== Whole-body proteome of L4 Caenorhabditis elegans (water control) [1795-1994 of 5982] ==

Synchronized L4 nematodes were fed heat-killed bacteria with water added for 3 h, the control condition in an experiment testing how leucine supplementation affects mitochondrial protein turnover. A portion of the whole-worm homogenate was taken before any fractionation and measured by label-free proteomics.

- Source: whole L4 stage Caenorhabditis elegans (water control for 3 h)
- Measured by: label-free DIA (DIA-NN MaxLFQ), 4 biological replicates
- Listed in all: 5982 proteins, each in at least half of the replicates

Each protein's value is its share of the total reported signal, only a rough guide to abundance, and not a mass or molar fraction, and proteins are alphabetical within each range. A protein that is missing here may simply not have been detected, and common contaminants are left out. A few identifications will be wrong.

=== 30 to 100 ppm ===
- aak-2, 5'-AMP-activated protein kinase catalytic subunit alpha-2
- acl-2, Putative 1-acyl-sn-glycerol-3-phosphate acyltransferase acl-2
- acn-1, Inactive angiotensin-converting enzyme-related protein
- C01F1.5
- C03G6.15, Cytochrome P450 family
- C05D2.8
- C07A12.7a, GAT domain-containing protein
- C14A4.9
- C16C10.8, Uncharacterized protein C16C10.8
- C17G10.2, Wheel domain-containing protein
- C17G10.5
- C18B2.4, GRAM domain-containing protein
- C18D11.4a, RRM domain-containing protein
- C18E3.7c, Piwi-like protein
- C24A11.9
- C25A1.13, L51_S25_CI-B8 domain-containing protein
- C33F10.14, Semialdhyde_dh domain-containing protein
- C34B2.7, Succinate dehydrogenase [ubiquinone] flavoprotein subunit, mitochondrial
- C34C12.5
- C34D4.14e, E3 ubiquitin-protein ligase
- C36A4.4, Probable UDP-N-acetylglucosamine pyrophosphorylase
- C38C6.6
- C45B11.3
- C49C3.4a
- C49H3.3
- C52E12.1a, RING-type E3 ubiquitin transferase
- C53H9.2a, CP-type G domain-containing protein
- C55F2.1b, Bifunctional purine biosynthesis protein ATIC
- cah-3, Putative carbonic anhydrase 3
- cdk-1, Cyclin-dependent kinase 1
- ced-10, Ras-related protein ced-10
- cgp-1, GTP-binding protein cgp-1
- cmd-1, Calmodulin
- col-12/col-13, Cuticle collagen 12
- coq-8, Atypical kinase coq-8, mitochondrial
- cpi-1, Cystatin cpi-1
- D1054.15a, WD_REPEATS_REGION domain-containing protein
- D1081.8
- ddb-1, DNA damage-binding protein 1
- ddx-15, Pre-mRNA-splicing factor ATP-dependent RNA helicase ddx-15
- deps-1, P-granule-associated protein deps-1
- dhp-2, Dihydropyrimidinase 2
- dis-3, Probable exosome complex exonuclease RRP44
- djr-1.1, Glutathione-independent glyoxalase DJR-1.1
- dnj-10, DnaJ homolog dnj-10
- E04F6.8
- E04F6.9
- F02E8.3, AP complex subunit sigma
- F02G3.1a
- F07A11.2a, Glutamine--fructose-6-phosphate transaminase (isomerizing)
- F08G12.2, WD_REPEATS_REGION domain-containing protein
- F10B5.2, Protein AAR2 homolog
- F11A10.7
- F13C5.6a
- F13D11.4, 3Beta_HSD domain-containing protein
- F20G2.3a, CRAL-TRIO domain-containing protein
- F20G4.3
- F21G4.2
- F26D10.9a, Alpha-glucosidase
- F26F4.7
- F32A5.5b
- F32E10.6, Chromo domain-containing protein
- F35D11.5, Cytochrome c oxidase assembly factor 3
- F35E8.8
- F36G3.2, Uncharacterized protein F36G3.2
- F36H9.3
- F41D9.3b
- F42C5.9, PH domain-containing protein
- F44G4.1, Brix domain-containing protein F44G4.1
- F45D11.14
- F45H10.4, MARVEL domain-containing protein
- F46B6.12, UPF0587 protein F46B6.12
- F46C5.9, WD_REPEATS_REGION domain-containing protein
- F54C4.1
- F54D1.6, Uncharacterized protein F54D1.6
- F54E2.1
- F55F8.2a, RNA helicase
- F56B3.8a, Ribosomal_L2_C domain-containing protein
- F57A8.2a, Protein YIF1
- faah-1, Fatty acid amide hydrolase 1
- gldi-11, SURF6 homolog gldi-11
- gop-2, GPN-loop GTPase 1
- gop-3, SAM50-like protein gop-3
- H06I04.3a, Putative rRNA methyltransferase
- hda-1, Histone deacetylase 1
- hpo-8, Very-long-chain (3R)-3-hydroxyacyl-CoA dehydratase hpo-8
- hsr-9, Protein hsr-9
- ifa-4, Intermediate filament protein ifa-4
- ifd-2, Intermediate filament protein ifd-2
- JC8.2, WD_REPEATS_REGION domain-containing protein
- K01D12.11, glutathione S-transferase
- K05C4.5
- K07E3.3, Methenyltetrahydrofolate cyclohydrolase
- klp-12, Kinesin-like protein klp-12
- let-268, Multifunctional procollagen lysine hydroxylase and glycosyltransferase
- lmtr-2, Ragulator complex protein LAMTOR2 homolog
- M01D7.4a, GHMP_kinases_C domain-containing protein
- M05D6.5b, HIG1 domain-containing protein
- M106.3a, Prostaglandin reductase 2
- mcm-4, DNA replication licensing factor mcm-4
- mcm-5, DNA replication licensing factor mcm-5
- mcm-6, DNA replication licensing factor mcm-6
- metl-1, tRNA (guanine-N(7)-)-methyltransferase
- mev-1, Succinate dehydrogenase cytochrome b560 subunit, mitochondrial
- mlc-4, Myosin regulatory light chain
- mogs-1, Mannosyl-oligosaccharide glucosidase
- mrpl-51, Large ribosomal subunit protein mL51
- mrps-23, Small ribosomal subunit protein mS23
- mrps-31, Small ribosomal subunit protein mS31
- mtr-4, mRNA transport homolog 4
- ncs-2, Neuronal calcium sensor 2
- npp-18, Nucleoporin SEH1
- nubp-1, Cytosolic Fe-S cluster assembly factor NUBP1 homolog
- pcbd-1, Putative pterin-4-alpha-carbinolamine dehydratase
- pept-1, Peptide transporter family 1
- prmt-5, Protein arginine N-methyltransferase 5
- pro-3, Protein SDA1 homolog
- R01E6.3a, Alpha-carbonic anhydrase domain-containing protein
- R02E12.2a
- R04F11.5
- R05H10.6
- R06A10.2a
- R06B9.4, Arrestin_C domain-containing protein
- R07H5.1, Peroxisomal membrane protein PEX14
- R08E5.3, Methyltranfer_dom domain-containing protein
- R31.1a
- ran-2, Ran GTPase-activating protein 2
- rap-1, Ras-related protein Rap-1
- rnr-1, Ribonucleoside-diphosphate reductase large subunit
- rpa-1, Probable replication factor A 73 kDa subunit
- saps-1, Serine/threonine-protein phosphatase 6 regulatory subunit
- sbds-1, Ribosome maturation protein SBDS
- sec-8, Exocyst complex component 4
- sptl-2, Serine palmitoyltransferase 2
- sptl-3, Serine palmitoyltransferase 3
- src-1, Tyrosine protein-kinase src-1
- sto-1, Stomatin-1
- T01D3.6a
- T02H6.1b, WD_REPEATS_REGION domain-containing protein
- T04A8.11, 39S ribosomal protein L16, mitochondrial
- T05B4.3
- T07C4.3a
- T07D4.4a, RNA helicase
- T08A11.2, SF3b1 domain-containing protein
- T08B1.1b, MFS domain-containing protein
- T11G6.8a, Pre-mRNA-splicing factor RBM22
- T13H5.2a
- T19A5.1
- T20B12.3, Uncharacterized protein T20B12.3
- T20B3.1a, Carn_acyltransf domain-containing protein
- T24F1.1
- T25D3.2, 39S ribosomal protein L28, mitochondrial
- T28C6.1a
- tag-72, mRNA cap guanine-N(7) methyltransferase
- tank-1, Poly [ADP-ribose] polymerase tankyrase
- tbcb-1, Tubulin-specific chaperone B
- tin-10, Mitochondrial import inner membrane translocase subunit Tim10
- top-1, DNA topoisomerase 1
- tps-2, Alpha,alpha-trehalose-phosphate synthase [UDP-forming] 2
- ttc-36, Tetratricopeptide repeat protein 36
- urm-1, Ubiquitin-related modifier 1 homolog
- vit-2, Vitellogenin-2
- VW02B12L.3
- W03D8.6c
- W03F8.4
- W03F9.1, Zinc finger protein ZPR1 homolog
- W07B3.2b
- W08E3.2, Protein CASC3
- W09G10.4a, AP-3 complex subunit delta
- wapl-1, Wings apart-like protein homolog 1
- wdr-46, WD repeat-containing protein 46
- Y104H12BR.1a
- Y110A2AL.13, Peptidyl-prolyl cis-trans isomerase
- Y116A8C.27a
- Y32H12A.3
- Y38E10A.22a
- Y40B10A.2a
- Y41C4A.10
- Y45F10D.7
- Y45G12B.2, Zinc finger protein-like 1 homolog
- Y47D7A.5, Ground-like domain-containing protein
- Y47H9C.5a, DnaJ homolog subfamily C member 10
- Y49F6B.2, Fcf2 domain-containing protein
- Y54H5A.1, CAF1C_H4-bd domain-containing protein
- Y56A3A.19, Acyl carrier protein
- Y57A10A.18e, MATH domain-containing protein
- Y57G11C.43, Protein KTI12 homolog
- Y6D11A.1, RNase_PH domain-containing protein
- Y73E7A.2
- Y73F4A.1, DOMON domain-containing protein Y73F4A.1
- Y97E10AL.3, N-acetyltransferase domain-containing protein
- ZC262.8
- ZC410.10
- ZK337.1a
- ZK430.2
- ZK470.5a
- ZK484.3
- ZK593.7, Sm domain-containing protein
- ZK632.4, Probable mannose-6-phosphate isomerase
- zyg-9, Zygote defective protein 9